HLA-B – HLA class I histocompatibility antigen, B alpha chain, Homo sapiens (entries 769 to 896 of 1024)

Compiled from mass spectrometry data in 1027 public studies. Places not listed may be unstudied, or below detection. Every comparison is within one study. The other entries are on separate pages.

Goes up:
primary chronic lymphocytic leukemia B cells from peripheral blood of patients, cultured ex vivo | 96 h after BCR stimulation vs before stimulation | 4-fold (n=6)
differentiated epithelial cells of human colon organoids grown in vitro vs stem cells of human colon organoids grown in vitro | differentiated cells vs stem cells | 2.1-fold (n=3)
cultured human cells | FBL knockdown vs scrambled control, 96 h | 1.5-fold (n=3)
cultured human cells | STM METTL3 inhibitor vs DMSO | 1.5-fold (n=4)
extracellular matrix purified from cultured human dermal fibroblasts with inducible shRNA, treated with sorbitol | doxycycline-induced anti-PRSS35 shRNA vs anti-PRSS35 shRNA without doxycycline (DMSO) | 1.7-fold (n=3)
adipocytes differentiated in culture from stromal vascular fraction cells of human subcutaneous adipose tissue | rosiglitazone vs solvent control | 1.5-fold (n=7)
pan-cytokeratin-positive keratinocytes laser-microdissected from FFPE skin biopsies of people | DRESS vs healthy skin | 1.8-fold (n=5)
esophageal biopsies from people | active eosinophilic esophagitis vs controls without active disease | 2.6-fold (n=15)
esophageal biopsies from humans | Barrett's esophagus vs normal esophagus | 2.5-fold (n=5)
human EW-1 Ewing sarcoma cells with doxycycline-inducible EWSR1-FLI1 shRNA | doxycycline-induced EWSR1-FLI1 knockdown vs untreated | 1.8-fold (n=3)
microdissected parenchymal regions of pancreas from pancreatic ductal adenocarcinoma patients | neoplastic parenchyma vs histologically healthy acinar parenchyma | 2-fold (n=9)
human foreskin fibroblasts (HFF) | 10 uM niclosamide vs DMSO | 3.2-fold (n=3, technical repeats)
human gingival fibroblasts cultured in vitro | HSV-1 infection 36 h vs 0 h | 1.8-fold (n=3)
human gingival fibroblasts cultured in vitro | HSV-1 infection 48 h vs 0 h | 1.9-fold (n=3)
human gingival fibroblasts cultured in vitro | HSV-1 infection 72 h vs 0 h | 2.3-fold (n=3)
human GSC456 glioblastoma stem cells | YRDC knockdown vs control knockdown, both in high threonine medium | 2.7-fold (n=4)
human Hap1 cells | chloroquine vs untreated | 3.4-fold (n=2)
human Hap1 cells | chloroquine vs untreated, both DDI2 knockout | 2.6-fold (n=2)
human HAP1 wild-type cells | IFNγ vs untreated | 4.7-fold (n=3)
human HAP1 TAP2 knockout cells | IFNγ vs untreated, in TAP2 knockout cells | 3.7-fold (n=3)
human FreeStyle 293-F (HEK293) suspension cells | AAV5 triple transfection (72 h) vs mock transfection | 1.8-fold (n=3)
human HEK293 cells | alternative oxidase expression vs none, in COX6B1 knockout cells | 2-fold (n=3, technical repeats)
human HEK293 cells | AOX expression in COX6B1 knockout vs COX6B1 knockout | 2.1-fold (n=3)
human HEK293 cells | ATP5F1B knockout vs wild type | 1.9-fold (n=3)
human HEK293T cells | chronic heat stress 39 °C for 4 days vs 37 °C, wild type | 2-fold (n=3)
human HEK293T cells | chronic heat stress 39 °C for 4 days vs 37 °C, Hsp90α knockout | 1.5-fold (n=3)
human HEK293T cells | cPDS vs untreated | 1.5-fold (n=5)
human HEK293T cells | MG132 vs DMSO in complete medium | 1.6-fold (n=4)
human HEK293T cells | MG132 vs DMSO in cysteine-free medium | 2.1-fold (n=4)
lysosomes purified from human HEK293T cells | LYSET knockout vs wild type | 3-fold (n=3)
3D spheroids of primary human hepatocytes | serum-free substitute vs fetal bovine serum at seeding, 1 week culture | 1.5-fold (n=4)
human HFF-1 foreskin fibroblasts | HCMV infection (48 h) vs mock, in wild-type cells | 5.7-fold (n=4)
human HFF-1 foreskin fibroblasts | HCMV infection (72 h) vs mock, in wild-type cells | 5.2-fold (n=4)
human HFF-1 foreskin fibroblasts | HCMV infection (48 h) vs mock, in ZAP knockout cells | 5.9-fold (n=4)
human HFF-1 foreskin fibroblasts | HCMV infection (72 h) vs mock, in ZAP knockout cells | 5.1-fold (n=4)
human HL-60 acute myeloid leukemia cells | venetoclax-azacitidine resistant subline vs parental | 13-fold (n=4)
secreted proteins in serum-free conditioned medium of human HS-5 bone marrow stromal cells | LYN knockout vs wild type | 3.5-fold (n=3)
human HT-1080 fibrosarcoma cells | RSL3 vs vehicle (DMSO) | 1.7-fold (n=3)
human HT29 colorectal cancer cells | PHD2 and GSTP1 double knockout vs control | 1.8-fold (n=3)
human HT-29 colorectal adenocarcinoma cells | 50 µM mitragynine (24 h) vs DMSO vehicle | 1.8-fold (n=5)
human Huh7 hepatoma cells | 10 mM FAC with copper vs untreated | 1.6-fold (n=4)
cultured human umbilical vein endothelial cells | interferon gamma vs untreated | 8.5-fold (n=3)
NP-40-insoluble fraction of human IMR90 lung fibroblasts | replicative senescent vs proliferative | 1.5-fold (n=4)
NP-40-soluble fraction of human IMR90 lung fibroblasts | replicative senescent vs proliferative | 1.5-fold (n=4)
NP-40-soluble fraction of human IMR90 lung fibroblasts | replicative senescent vs proliferative, both ATP-supplemented | 1.7-fold (n=4)
total lysate of human IMR90 lung fibroblasts | replicative senescent vs proliferative | 1.8-fold (n=4)
human IMR90 lung fibroblasts | replicative senescent vs proliferative cells | 1.9-fold (n=4)
human IMR90 lung fibroblasts | replicative senescence vs proliferative cells | 1.7-fold (n=4)
human IMR90 lung fibroblasts | replicative senescence vs proliferative | 1.5-fold (n=4)
induced hepatocytes differentiated from human iPSCs in culture vs human induced pluripotent stem cells | induced hepatocytes vs iPSCs, both control | 2.5-fold (n=5)
human hiPSC-derived Ngn2-induced neurons vs human hiPSCs | Ngn2-induced neurons (18 days) vs hiPSCs | 3.1-fold (n=2)
infrarenal abdominal aorta tissue from human adults | aneurysm tissue without thrombus vs control aorta | 7-fold (n=5)
intestinal biopsies (ileum or colon) from newly diagnosed, treatment-naive patients and healthy controls | Crohn's disease vs healthy control | 1.7-fold (n=67)
small extracellular vesicles from the supernatant of human iPSC-derived astrocytes | TNFα and IL-1β stimulation (14 days) vs unstimulated | 6.2-fold (n=5)
human induced pluripotent stem cells differentiated into keratinocytes in culture | passage 0 vs day 17 of differentiation | 3.2-fold (n=5)
macrophages differentiated from human induced pluripotent stem cells | IFNγ plus LPS (48 h) vs untreated | 8.1-fold (n=3)
macrophages differentiated from human induced pluripotent stem cells | IFNγ plus LPS vs IL-4 (48 h) | 6.4-fold (n=3)
human JeKo-1 mantle cell lymphoma cells with CRISPR activation | CTL019 CAR-T cells (3 days) vs no CAR-T cells, non-targeting control | 1.7-fold (n=3)
human K029A melanoma cells | pitavastatin (24 h) vs DMSO, in BRAF-inhibitor resistant cells | 1.5-fold (n=3)
cultured human kidney endothelial cells | interferon gamma vs untreated | 7.4-fold (n=3)
immortalized human KM155C25 skeletal muscle satellite cells | differentiation day 1 (24 h) vs proliferating myoblasts (day -1) | 1.4-fold (n=3)
immortalized human KM155C25 skeletal muscle satellite cells | differentiation day 2 (48 h) vs proliferating myoblasts (day -1) | 1.5-fold (n=3)
immortalized human KM155C25 skeletal muscle satellite cells | differentiation day 3 (72 h) vs proliferating myoblasts (day -1) | 1.5-fold (n=3)
immortalized human KM155C25 skeletal muscle satellite cells | differentiation day 4 (96 h) vs proliferating myoblasts (day -1) | 1.9-fold (n=3)
formalin-fixed paraffin-embedded liver tissue from patients with hepatocellular carcinoma | lymphocyte-rich hepatocellular carcinoma vs adjacent normal tissue | 2.8-fold (n=13)
RIPA-soluble protein fraction of human liver tissue | severe alcohol-related hepatitis vs healthy liver | 2-fold (n=11)
RIPA-soluble protein fraction of human liver tissue | alcohol-related cirrhosis vs healthy liver | 1.6-fold (n=11)
liver tissue of adults | autoimmune hepatitis vs metabolic dysfunction-associated steatotic liver disease | 2.1-fold (n=15)
cultured human liver endothelial cells | interferon gamma vs untreated | 4.2-fold (n=3)
cultured human lung endothelial cells | interferon gamma vs untreated | 6.1-fold (n=3)
cultured human lung microvascular endothelial cells | TNF (24 h) vs untreated | 2.6-fold (n=3)
monocyte-derived myeloid cells from healthy human blood donors vs monocytes from healthy human blood donors | M1 macrophages vs monocytes | 3.9-fold (n=3)
monocyte-derived myeloid cells from healthy human blood donors vs monocytes from healthy human blood donors | M2 macrophages vs monocytes | 2.5-fold (n=3)
human MCF7 breast cancer cells | CDS2 knockout vs control sgRNA | 3.7-fold (n=4)
human MD55A3 melanoma cells | IFNγ (250 U/ml, 48 h) vs untreated | 5.6-fold (n=2)
human MDA-MB-231 breast cancer cells | palbociclib (7 days) vs DMSO, in serum-containing medium | 2-fold (n=2)
human MDA-MB-231 breast cancer cells | palbociclib (7 days) vs DMSO, serum-free medium for the last 24 h | 1.8-fold (n=3)
human MDA-MB-231 breast cancer cells vs human MCF-10A breast epithelial cells | MDA-MB-231 triple-negative breast cancer cells vs non-tumorigenic MCF-10A cells | 2.8-fold (n=9)
in vitro polarized macrophages derived from blood monocytes of healthy donors | M1 polarization (LPS + IFN-gamma) vs M2 polarization (IL-4 + IL-13) | 2.3-fold (n=3)
primary human nasal epithelial cells differentiated at air-liquid interface | SARS-CoV-2 infection (72 h) vs mock infection | 2.5-fold (n=6)
human NCI-H1944 lung adenocarcinoma cells | IFN-γ (24 h) vs no IFN-γ, both with negative control siRNA | 1.7-fold (n=3)
human NCI-H1944 lung adenocarcinoma cells | IFN-γ (48 h) vs no IFN-γ, both with negative control siRNA | 2.4-fold (n=3)
human NCI-H1944 lung adenocarcinoma cells | IFN-γ (24 h) vs no IFN-γ, both with PTP4A1 siRNA | 1.5-fold (n=3)
human NCI-H1944 lung adenocarcinoma cells | IFN-γ (48 h) vs no IFN-γ, both with PTP4A1 siRNA | 2.6-fold (n=3)
human OCI-Ly18 diffuse large B cell lymphoma cells | EZH2 inhibitor vs DMSO | 1.6-fold (n=4)
human OCI-Ly18 diffuse large B cell lymphoma cells | DOT1L inhibitor plus EZH2 inhibitor vs DMSO | 1.7-fold (n=4)
human OCI-Ly8 diffuse large B cell lymphoma cells | EZH2 inhibitor vs DMSO | 1.5-fold (n=4)
human OCI-Ly8 diffuse large B cell lymphoma cells | DOT1L inhibitor plus EZH2 inhibitor vs DMSO | 1.7-fold (n=4)
human high-grade serous ovarian cancer cells | MEK inhibitor (72 h) vs DMSO | 1.6-fold (n=3)
human PANC-1 pancreatic cancer cells | RMC-7977 (168 h) vs DMSO | 2.1-fold (n=3)
human PaTu-8902 pancreatic cancer cells | 5 uM brequinar (24 h) vs DMSO | 1.3-fold (n=3)
human PaTu-8902 pancreatic cancer cells | 500 nM brequinar (7 days) vs DMSO | 8-fold (n=3)
human PaTu-8902 pancreatic cancer cells | 5 uM brequinar (7 days) vs DMSO | 9.3-fold (n=3)
human PaTu-8988T pancreatic cancer cells | 5 uM brequinar (24 h) vs DMSO | 1.6-fold (n=3)
human PC3 prostate cancer cells vs human RWPE-1 benign prostate epithelial cells | PC3 prostate cancer cells vs benign RWPE-1 cells, both in MEM | 1.7-fold (n=3)
laser-microdissected cells from formalin-fixed prostate tissue of a patient with signet ring cell carcinoma | signet ring carcinoma cells vs non-cancerous epithelial cells | 3.1-fold (n=3)
human ReNcell neural stem cells differentiated into neurons | day 8 vs day 0 of neuronal induction, 2D culture | 2.3-fold (n=2)
human ReNcell neural stem cells differentiated into neurons | day 18 vs day 0 of neuronal induction, 2D culture | 3.7-fold (n=2)
human ReNcell neural stem cells differentiated into neurons | day 3 vs day 0 of neuronal induction, 3D culture | 1.5-fold (n=2)
human ReNcell neural stem cells differentiated into neurons | day 8 vs day 0 of neuronal induction, 3D culture | 1.9-fold (n=2)
human ReNcell neural stem cells differentiated into neurons | day 18 vs day 0 of neuronal induction, 3D culture | 1.7-fold (n=2)
human RKO colon carcinoma cells | vemurafenib-resistant vs vemurafenib-sensitive parental cells | 2.1-fold (n=7)
human RPE1 cells arrested in G1 with palbociclib | palbociclib 6 days vs 2 days | 1.5-fold (n=3)
human RPE1 cells arrested in G1 with palbociclib | palbociclib alone (enlarged) vs palbociclib plus Torin1 for 6 days | 1.6-fold (n=3)
in vitro differentiated human SGBS adipocytes | rosiglitazone vs DMSO (8 days) | 2.3-fold (n=3)
human SK-MEL-2 melanoma cells | CDS2 knockout vs control sgRNA | 1.5-fold (n=4)
human SKOV3-IP1 ovarian cancer cells | 500 nM decitabine vs untreated | 2.7-fold (n=3)
patient-derived SU-DIPGXIII diffuse midline glioma cells | FB23-2 (8 µM, 24 h) vs DMSO | quantified only in FB23-2 (n=3)
human SW1222 colorectal cancer cells | hypoxia vs normoxia, both at pH 7.4 | 3.2-fold (n=3)
human SW1222 colorectal cancer cells | hypoxia vs normoxia, both at pH 6.4 | 4.4-fold (n=3)
human SW1222 colorectal cancer cells | acidic pH 6.4 vs pH 7.4, both in hypoxia | 4.6-fold (n=3)
laser-microdissected grey matter of temporal cortex from human post-mortem brain | semantic dementia vs non-demented controls | 2.3-fold (n=22)
formalin-fixed paraffin-embedded testis biopsies from men with azoospermia | Sertoli cell only syndrome vs obstructive azoospermia with normal spermatogenesis | 1.8-fold (n=9)
culture supernatant of human THP-1 cells | TNF plus cycloheximide (4 h) vs before treatment | 2.3-fold (n=4)
culture supernatant of human THP-1 cells | TNF plus cycloheximide (24 h) vs before treatment | 1.6-fold (n=4)
human THP-1 monocytic cells | 40 nM bis-HTE-dd-cGAMP for 18 h vs untreated | 2.3-fold (n=4)
PMA-differentiated human THP-1 macrophages | M1-like polarization (IFN-gamma + LPS) vs M0 macrophages | 2.7-fold (n=3)
human TOV-112D ovarian cancer cells treated with transfection reagent | tRNALeu(TAA) transfection vs no tRNA, both with 100 nM camptothecin | 19-fold (n=3)
human naive pluripotent stem cells differentiated in 2D culture toward trophectoderm | 2% DMSO vs N2B27 medium without DMSO | 2-fold
human U251 glioblastoma cells under continuous temozolomide treatment | temozolomide for 3 days vs untreated | 2.4-fold (n=5)
human U251 glioblastoma cells under continuous temozolomide treatment | temozolomide for 6 days vs untreated | 4.2-fold (n=5)
human U251 glioblastoma cells under continuous temozolomide treatment | temozolomide for 10 days vs untreated | 4.3-fold (n=5)
human U251 glioblastoma cells under continuous temozolomide treatment | temozolomide for 13 days vs untreated | 3.1-fold (n=5)
human U251 glioblastoma cells under continuous temozolomide treatment | temozolomide for 21 days vs untreated | 2-fold (n=5)
human U-2 OS osteosarcoma cells | 32 °C vs 37 °C in non-silencing control cells | 1.7-fold (n=4)
human U-2 OS osteosarcoma cells | IFN-γ (24 h) vs untreated control at 24 h | 6.7-fold (n=3)
human U937 promonocytic cells | prostratin vs untreated | 1.3-fold (n=3)
human U937 promonocytic cells | DON plus prostratin vs untreated | 1.5-fold (n=3)